Tb927.7.5310 YEATS family, putative in Trypanosoma brucei

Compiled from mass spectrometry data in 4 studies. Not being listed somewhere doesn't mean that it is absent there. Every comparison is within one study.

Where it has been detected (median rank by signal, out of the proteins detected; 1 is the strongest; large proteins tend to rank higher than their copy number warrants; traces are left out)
  cultured cells — rank 2400 of 3800 (2 studies, 2100 to 2800)
  bloodstream form — rank 2700 of 3900 (1 study)

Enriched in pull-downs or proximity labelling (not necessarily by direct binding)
  YFP-BDF3 pull-down vs untagged control — anti-GFP pull-downs from Trypanosoma brucei bloodstream-form cells — quantified only in BDF3 (n=3)